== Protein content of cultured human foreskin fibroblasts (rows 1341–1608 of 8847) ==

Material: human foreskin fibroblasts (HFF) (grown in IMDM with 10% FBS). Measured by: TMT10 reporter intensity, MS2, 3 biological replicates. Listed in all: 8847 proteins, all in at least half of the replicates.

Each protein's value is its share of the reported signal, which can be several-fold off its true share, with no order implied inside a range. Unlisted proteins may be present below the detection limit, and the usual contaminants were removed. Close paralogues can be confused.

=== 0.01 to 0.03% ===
Symbol	Accession	Protein name
AAK1	Q2M2I8	AP2-associated protein kinase 1
ACAD9	Q9H845	Complex I assembly factor ACAD9, mitochondrial
ACBD3	Q9H3P7	Golgi resident protein GCP60
ACSL1	P33121	Long-chain-fatty-acid--CoA ligase 1
ADAMTS1	Q9UHI8	A disintegrin and metalloproteinase with thrombospondin motifs 1
ADI1	Q9BV57	Acireductone dioxygenase
ADIRF	Q15847	Adipogenesis regulatory factor
AGO2	Q9UKV8	Protein argonaute-2
AGPS	O00116	Alkyldihydroxyacetonephosphate synthase, peroxisomal
AK1	P00568	Adenylate kinase isoenzyme 1
AKR7A2	O43488	Aflatoxin B1 aldehyde reductase member 2
ALDOC	P09972	Fructose-bisphosphate aldolase C
ANKHD1	Q8IWZ3	Ankyrin repeat and KH domain-containing protein 1
ANO10	Q9NW15	Anoctamin-10
AP1G1	O43747	AP-1 complex subunit gamma-1
APEX1	P27695	DNA repair nuclease/redox regulator APEX1
APRT	P07741	Adenine phosphoribosyltransferase
ARHGAP17	Q68EM7	Rho GTPase-activating protein 17
ARMC9	Q7Z3E5	LisH domain-containing protein ARMC9
ASAP1	Q9ULH1	Arf-GAP with SH3 domain, ANK repeat and PH domain-containing protein 1
ATP5PO	P48047	ATP synthase peripheral stalk subunit OSCP, mitochondrial
BANF1	O75531	Barrier-to-autointegration factor
BLMH	Q13867	Bleomycin hydrolase
BLVRA	P53004	Biliverdin reductase A
BPNT2	Q9NX62	Golgi-resident adenosine 3',5'-bisphosphate 3'-phosphatase
BPTF	Q12830	Nucleosome-remodeling factor subunit BPTF
BROX	Q5VW32	BRO1 domain-containing protein BROX
BSG	P35613	Basigin
CAPN5	O15484	Calpain-5
CAPZA2	P47755	F-actin-capping protein subunit alpha-2
CARM1	Q86X55	Histone-arginine methyltransferase CARM1
CBR1	P16152	Carbonyl reductase [NADPH] 1
CCDC88A	Q3V6T2	Girdin
CCN2	P29279	CCN family member 2
CD63	P08962	CD63 antigen
CDC73	Q6P1J9	Parafibromin
CDH11	P55287	Cadherin-11
CDK5RAP3	Q96JB5	CDK5 regulatory subunit-associated protein 3
CERT1	Q9Y5P4	Ceramide transfer protein
CHD1	O14646	Chromodomain-helicase-DNA-binding protein 1
CHD8	Q9HCK8	Chromodomain-helicase-DNA-binding protein 8
CHORDC1	Q9UHD1	Cysteine and histidine-rich domain-containing protein 1
CLPX	O76031	ATP-dependent clpX-like chaperone, mitochondrial
CMAS	Q8NFW8	N-acylneuraminate cytidylyltransferase
CNN1	P51911	Calponin-1
COPE	O14579	Coatomer subunit epsilon
COPG2	Q9UBF2	Coatomer subunit gamma-2
COX6C	P09669	Cytochrome c oxidase subunit 6C
CRIM1	Q9NZV1	Cysteine-rich motor neuron 1 protein
CTR9	Q6PD62	RNA polymerase-associated protein CTR9 homolog
CTTNBP2NL	Q9P2B4	CTTNBP2 N-terminal-like protein
CUX1	P39880	Homeobox protein cut-like 1
CYRIB	Q9NUQ9	CYFIP-related Rac1 interactor B
DCTN3	O75935	Dynactin subunit 3
DDAH1	O94760	N(G),N(G)-dimethylarginine dimethylaminohydrolase 1
DDOST	P39656	Dolichyl-diphosphooligosaccharide--protein glycosyltransferase 48 kDa subunit
DDX39B	Q13838	Spliceosome RNA helicase DDX39B
DDX6	P26196	Probable ATP-dependent RNA helicase DDX6
DFFA	O00273	DNA fragmentation factor subunit alpha
DHX36	Q9H2U1	ATP-dependent DNA/RNA helicase DHX36
DIAPH2	O60879	Protein diaphanous homolog 2
DLAT	P10515	Dihydrolipoyllysine-residue acetyltransferase component of pyruvate dehydrogenase complex, mitochondrial
DNAJA1	P31689	DnaJ homolog subfamily A member 1
DNAJC10	Q8IXB1	DnaJ homolog subfamily C member 10
DNTTIP2	Q5QJE6	Deoxynucleotidyltransferase terminal-interacting protein 2
DSG2	Q14126	Desmoglein-2
DTYMK	P23919	Thymidylate kinase
EBNA1BP2	Q99848	Probable rRNA-processing protein EBP2
ECE1	P42892	Endothelin-converting enzyme 1
EIF2AK2	P19525	Interferon-induced, double-stranded RNA-activated protein kinase
EIF2B3	Q9NR50	Translation initiation factor eIF2B subunit gamma
EIF3F	O00303	Eukaryotic translation initiation factor 3 subunit F
EIF3J	O75822	Eukaryotic translation initiation factor 3 subunit J
EIF4H	Q15056	Eukaryotic translation initiation factor 4H
ELOA	Q14241	Elongin-A
ELOC	Q15369	Elongin-C
EPB41L3	A8K968	Erythrocyte membrane protein band 4.1 like 3
EXOC4	Q96A65	Exocyst complex component 4
EXOC7	Q9UPT5	Exocyst complex component 7
FAM114A2	Q9NRY5	Protein FAM114A2
FDFT1	P37268	Squalene synthase
FDPS	P14324	Farnesyl pyrophosphate synthase
FDXR	P22570	NADPH:adrenodoxin oxidoreductase, mitochondrial
FKBP5	Q13451	Peptidyl-prolyl cis-trans isomerase FKBP5
FKBP7	Q9Y680	Peptidyl-prolyl cis-trans isomerase FKBP7
FREM2	Q5SZK8	FRAS1-related extracellular matrix protein 2
FUS	P35637	RNA-binding protein FUS
GAPVD1	Q14C86	GTPase-activating protein and VPS9 domain-containing protein 1
GIT1	Q9Y2X7	ARF GTPase-activating protein GIT1
GJA1	P17302	Gap junction alpha-1 protein
GLRX3	O76003	Glutaredoxin-3
GNB1	P62873	Guanine nucleotide-binding protein G(I)/G(S)/G(T) subunit beta-1
GNL2	Q13823	Nucleolar GTP-binding protein 2
GNPDA1	P46926	Glucosamine-6-phosphate deaminase 1
GOT1	P17174	Aspartate aminotransferase, cytoplasmic
GPS1	Q13098	COP9 signalosome complex subunit 1
GPX8	Q8TED1	Probable glutathione peroxidase 8
GRHPR	Q9UBQ7	Glyoxylate reductase/hydroxypyruvate reductase
HMGB2	P26583	High mobility group protein B2
HMMR	O75330	Hyaluronan mediated motility receptor
HMOX2	P30519	Heme oxygenase 2
HNRNPA0	Q13151	Heterogeneous nuclear ribonucleoprotein A0
HNRNPAB	Q99729	Heterogeneous nuclear ribonucleoprotein A/B
HNRNPDL	O14979	Heterogeneous nuclear ribonucleoprotein D-like
HNRNPF	P52597	Heterogeneous nuclear ribonucleoprotein F
HSD17B10	Q99714	3-hydroxyacyl-CoA dehydrogenase type-2
IDH2	P48735	Isocitrate dehydrogenase [NADP], mitochondrial
IDH3A	P50213	Isocitrate dehydrogenase [NAD] subunit alpha, mitochondrial
ITGB5	P18084	Integrin beta-5
IWS1	Q96ST2	Protein IWS1 homolog
KANK1	Q14678	KN motif and ankyrin repeat domain-containing protein 1
KIF1A	Q12756	Kinesin-like protein KIF1A
KIF7	Q2M1P5	Kinesin-like protein KIF7
KPNA1	P52294	Importin subunit alpha-5
LAMA1	P25391	Laminin subunit alpha-1
LIG1	P18858	DNA ligase 1
LUC7L2	Q9Y383	Putative RNA-binding protein Luc7-like 2
MACROH2A1	O75367	Core histone macro-H2A.1
MAGED1	Q9Y5V3	Melanoma-associated antigen D1
MAP1S	Q66K74	Microtubule-associated protein 1S
MAP7D1	Q3KQU3	MAP7 domain-containing protein 1
ME1	P48163	NADP-dependent malic enzyme
METAP2	P50579	Methionine aminopeptidase 2
MGLL	Q99685	Monoglyceride lipase
MLEC	Q14165	Malectin
MMUT	P22033	Methylmalonyl-CoA mutase, mitochondrial
MOV10	Q9HCE1	Helicase MOV-10
MRE11	P49959	Double-strand break repair protein MRE11
MTA1	Q13330	Metastasis-associated protein MTA1
NAA10	P41227	N-alpha-acetyltransferase 10
NAGK	Q9UJ70	N-acetyl-D-glucosamine kinase
NAP1L1	P55209	Nucleosome assembly protein 1-like 1
NCAPG	Q9BPX3	Condensin complex subunit 3
NCDN	Q9UBB6	Neurochondrin
NDRG1	Q92597	Protein NDRG1
NEK9	Q8TD19	Serine/threonine-protein kinase Nek9
NHLRC2	Q8NBF2	NHL repeat-containing protein 2
NIPBL	Q6KC79	Nipped-B-like protein
NMT1	P30419	Glycylpeptide N-tetradecanoyltransferase 1
NOC2L	Q9Y3T9	Nucleolar complex protein 2 homolog
NOL11	Q9H8H0	Nucleolar protein 11
NOL6	Q9H6R4	Nucleolar protein 6
NPC2	P61916	NPC intracellular cholesterol transporter 2
NUP107	P57740	Nuclear pore complex protein Nup107
NUP54	Q7Z3B4	Nucleoporin p54
OAT	P04181	Ornithine aminotransferase, mitochondrial
OGT	O15294	UDP-N-acetylglucosamine--peptide N-acetylglucosaminyltransferase 110 kDa subunit
OSBPL3	Q9H4L5	Oxysterol-binding protein-related protein 3
OXSR1	O95747	Serine/threonine-protein kinase OSR1
PACS1	Q6VY07	Phosphofurin acidic cluster sorting protein 1
PAPSS1	O43252	Bifunctional 3'-phosphoadenosine 5'-phosphosulfate synthase 1
PBDC1	Q9BVG4	Protein PBDC1
PCBP2	F8VZX2	Poly(rC) binding protein 2
PCM1	Q15154	Pericentriolar material 1 protein
PCYT1A	P49585	Choline-phosphate cytidylyltransferase A
PDLIM1	O00151	PDZ and LIM domain protein 1
PDLIM4	P50479	PDZ and LIM domain protein 4
PDS5B	Q9NTI5	Sister chromatid cohesion protein PDS5 homolog B
PDXDC1	Q6P996	Pyridoxal-dependent decarboxylase domain-containing protein 1
PFN2	C9J0J7	Profilin
PHF3	Q92576	PHD finger protein 3
PKN2	Q16513	Serine/threonine-protein kinase N2
PLIN2	Q99541	Perilipin-2
PLRG1	O43660	Pleiotropic regulator 1
PML	P29590	Protein PML
POGLUT3	Q7Z4H8	Protein O-glucosyltransferase 3
POLDIP2	Q9Y2S7	Polymerase delta-interacting protein 2
PPFIA1	A0A2R8Y7R9	PTPRF interacting protein alpha 1
PPIL4	Q8WUA2	Peptidyl-prolyl cis-trans isomerase-like 4
PPME1	Q9Y570	Protein phosphatase methylesterase 1
PPP1R9B	Q96SB3	Neurabin-2
PPP4R1	Q8TF05	Serine/threonine-protein phosphatase 4 regulatory subunit 1
PRKAA1	Q13131	5'-AMP-activated protein kinase catalytic subunit alpha-1
PRPF3	O43395	U4/U6 small nuclear ribonucleoprotein Prp3
PSMB2	P49721	Proteasome subunit beta type-2
PSMB7	Q99436	Proteasome subunit beta type-7
PSMD5	Q16401	26S proteasome non-ATPase regulatory subunit 5
PSMD8	P48556	26S proteasome non-ATPase regulatory subunit 8
PSMD9	O00233	26S proteasome non-ATPase regulatory subunit 9
PSPC1	Q8WXF1	Paraspeckle component 1
PTGES3	Q15185	Prostaglandin E synthase 3
PTK2	Q05397	Focal adhesion kinase 1
PTPN13	Q12923	Tyrosine-protein phosphatase non-receptor type 13
PUM3	Q15397	Pumilio homolog 3
PWP1	Q13610	Periodic tryptophan protein 1 homolog
RAB10	P61026	Ras-related protein Rab-10
RAB11B	Q15907	Ras-related protein Rab-11B
RAB18	Q9NP72	Ras-related protein Rab-18
RBM34	P42696	RNA-binding protein 34
RBMS1	P29558	RNA-binding motif, single-stranded-interacting protein 1
REEP5	Q00765	Receptor expression-enhancing protein 5
RETSAT	Q6NUM9	All-trans-retinol 13,14-reductase
RHOG	P84095	Rho-related GTP-binding protein RhoG
RIC8A	Q9NPQ8	Chaperone Ric-8A
RNF40	O75150	E3 ubiquitin-protein ligase BRE1B
RNMT	O43148	mRNA cap guanine-N(7) methyltransferase
RPL14	P50914	Large ribosomal subunit protein eL14
RPL18A	Q02543	Large ribosomal subunit protein eL20
RPL19	P84098	Large ribosomal subunit protein eL19
RPL34	P49207	Large ribosomal subunit protein eL34
RPL35A	P18077	Large ribosomal subunit protein eL33
RPL36	Q9Y3U8	Large ribosomal subunit protein eL36
RPS13	P62277	Small ribosomal subunit protein uS15
RPS23	P62266	Small ribosomal subunit protein uS12
RPS4Y1	P22090	Small ribosomal subunit protein eS4, Y isoform 1
RPS6KA1	Q15418	Ribosomal protein S6 kinase alpha-1
RRAGC	Q9HB90	Ras-related GTP-binding protein C
RRAS	P10301	Ras-related protein R-Ras
RSF1	Q96T23	Remodeling and spacing factor 1
RSU1	Q15404	Ras suppressor protein 1
RTRAF	Q9Y224	RNA transcription, translation and transport factor protein
S100A13	Q99584	Protein S100-A13
SAE1	Q9UBE0	SUMO-activating enzyme subunit 1
SAR1A	Q9NR31	Small COPII coat GTPase SAR1A
SEPTIN5	Q99719	Septin-5
SETD3	Q86TU7	Actin-histidine N-methyltransferase
SGTA	O43765	Small glutamine-rich tetratricopeptide repeat-containing protein alpha
SIPA1L1	O43166	Signal-induced proliferation-associated 1-like protein 1
SLAIN2	Q9P270	SLAIN motif-containing protein 2
SLC12A4	Q9UP95	Solute carrier family 12 member 4
SLC25A11	Q02978	Mitochondrial 2-oxoglutarate/malate carrier protein
SLC25A6	P12236	ADP/ATP translocase 3
SLMAP	Q14BN4	Sarcolemmal membrane-associated protein
SMARCC2	F8VXC8	SWI/SNF related BAF chromatin remodeling complex subunit C2
SMG1	Q96Q15	Serine/threonine-protein kinase SMG1
SNRNP40	Q96DI7	U5 small nuclear ribonucleoprotein 40 kDa protein
SNRNP70	P08621	U1 small nuclear ribonucleoprotein 70 kDa
SNRPA	P09012	U1 small nuclear ribonucleoprotein A
SNRPD2	P62316	Small nuclear ribonucleoprotein Sm D2
SNX12	Q9UMY4	Sorting nexin-12
SPART	Q8N0X7	Spartin
SPCS3	P61009	Signal peptidase complex subunit 3
SPTLC2	O15270	Serine palmitoyltransferase 2
SRGAP1	Q7Z6B7	SLIT-ROBO Rho GTPase-activating protein 1
SRM	P19623	Spermidine synthase
STAT6	P42226	Signal transducer and activator of transcription 6
STUB1	Q9UNE7	E3 ubiquitin-protein ligase CHIP
STX5	Q13190	Syntaxin-5
STXBP1	P61764	Syntaxin-binding protein 1
SUGP2	Q8IX01	SURP and G-patch domain-containing protein 2
SYAP1	Q96A49	Synapse-associated protein 1
SYNRG	Q9UMZ2	Synergin gamma
TBCB	Q99426	Tubulin-folding cofactor B
TBL1XR1	Q9BZK7	F-box-like/WD repeat-containing protein TBL1XR1
TBL2	Q9Y4P3	Transducin beta-like protein 2
TBL3	Q12788	Transducin beta-like protein 3
TIAL1	Q01085	Nucleolysin TIAR
TM9SF4	Q92544	Transmembrane 9 superfamily member 4
TMEM214	Q6NUQ4	Transmembrane protein 214
TOLLIP	Q9H0E2	Toll-interacting protein
TOMM34	Q15785	Mitochondrial import receptor subunit TOM34
TP53I3	Q53FA7	Quinone oxidoreductase PIG3
TTC27	Q6P3X3	Tetratricopeptide repeat protein 27
TTLL12	Q14166	Tubulin--tyrosine ligase-like protein 12
TUBA1C	Q9BQE3	Tubulin alpha-1C chain
U2AF2	P26368	Splicing factor U2AF 65 kDa subunit
UMPS	P11172	Uridine 5'-monophosphate synthase
UQCRB	P14927	Cytochrome b-c1 complex subunit 7
UROD	P06132	Uroporphyrinogen decarboxylase
USP10	Q14694	Ubiquitin carboxyl-terminal hydrolase 10
USP8	P40818	Ubiquitin carboxyl-terminal hydrolase 8
VCAN	P13611	Versican core protein
VPS26A	O75436	Vacuolar protein sorting-associated protein 26A
WDR3	Q9UNX4	WD repeat-containing protein 3
XPOT	O43592	Exportin-T
ZC3H14	Q6PJT7	Zinc finger CCCH domain-containing protein 14
ZC3H18	Q86VM9	Zinc finger CCCH domain-containing protein 18
ZNF462	Q96JM2	Zinc finger protein 462